Relative abundance of small molecules in plasma of mice bearing WM3000 human melanoma xenografts on a control diet

Immunocompromised mice carried tumours grown from WM3000, an NRAS-mutant human melanoma cell line, and were fed a standard control diet. Plasma was collected by cardiac puncture and analysed with a targeted mass spectrometry kit. The kit covers amino acids, biogenic amines, small organic acids, free fatty acids and bile acids.

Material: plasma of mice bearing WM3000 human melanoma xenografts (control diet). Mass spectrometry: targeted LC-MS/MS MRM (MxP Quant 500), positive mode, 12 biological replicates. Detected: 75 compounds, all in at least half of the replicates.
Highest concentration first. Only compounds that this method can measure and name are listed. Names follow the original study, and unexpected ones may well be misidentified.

Lactic acid; Alanine; Glutamine; Lysine; Taurine; Glycine; Threonine; Valine; Oleic acid; Leucine; Serine; Tryptophan; Arginine; Proline; Isoleucine; Tyrosine; Citrulline; Phenylalanine; Ornithine; Methionine; Histidine; Succinic acid; Hippuric acid; Asparagine; Cysteine; Glutamic acid; Betaine; Linoleic acid.
trans-4-Hydroxyproline; Choline; Cystine; 2-Aminoadipic acid; Aspartic acid; Arachidonic acid; Creatinine; 2-Aminobutyric acid; Indoxyl sulfate; DHA; FA 21:1; Homocysteine; p-Cresol sulfate; Serotonin; cis-Aconitic acid; FA 20:2; 1-Methylhistidine; Methionine sulfoxide; 3-Methylhistidine; Dimethylarginine; Homoarginine; beta-Alanine; Histamine; Putrescine; Sarcosine; Spermidine; Eicosatrienoic acid; Kynurenine.
Phenylacetylglycine; Indoleacetic acid; SDMA; Taurocholic acid; Proline betaine; 3-Indolepropionic acid; Anserine; Tauromuricholic acid; EPA; Carnosine; GABA; Tetradecanedioic acid; Cholic acid; 5-Aminopentanoic acid; Trigonelline; Deoxycholic acid; Taurodeoxycholic acid; 3-Aminobutyric acid; Taurochenodeoxycholic acid.

The profile is led by lactic acid, then alanine, glutamine, lysine and taurine. Deoxycholic acid, taurodeoxycholic acid and 3-aminobutyric acid were not detected.